DNA endonuclease SAE2 (SAE2), Saccharomyces cerevisiae [P46946]

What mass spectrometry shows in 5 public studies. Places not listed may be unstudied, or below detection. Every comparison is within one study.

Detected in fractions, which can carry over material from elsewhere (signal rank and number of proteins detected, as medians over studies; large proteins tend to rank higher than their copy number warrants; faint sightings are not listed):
cultured cells, chromatin; #690 of 4600 (1 study)

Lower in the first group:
chromatin fraction of alpha-factor G1-arrested Saccharomyces cerevisiae cells | Zeocin vs untreated, in wild-type cells | 2.4-fold (n=3)
whole-cell homogenate of Saccharomyces cerevisiae (strain SSY122) cells grown in SCD medium | 8 mM DTT (2 h) vs untreated | 2.7-fold (n=3)
whole-cell homogenate of Saccharomyces cerevisiae (strain SSY122) cells grown in SCD medium | 2 ug/ml tunicamycin (3 h) vs untreated | 1.8-fold (n=3)

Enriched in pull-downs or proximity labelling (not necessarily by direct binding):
anti-GFP pull-downs from rapamycin-treated Saccharomyces cerevisiae cells | eGFP-Atg8 pull-down (wild-type Ede1) vs untagged control | 2.9-fold (n=4)
anti-GFP pull-downs from rapamycin-treated Saccharomyces cerevisiae cells | eGFP-Atg8 pull-down (Ede1 AIM mutant) vs untagged control | 4.4-fold (n=4)

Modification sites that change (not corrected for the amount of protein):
T279 phosphorylation (P46946): Saccharomyces cerevisiae wild-type cells grown in synthetic dextrose complete medium | nitrogen starvation vs exponential growth, wild type | 2-fold lower (n=6)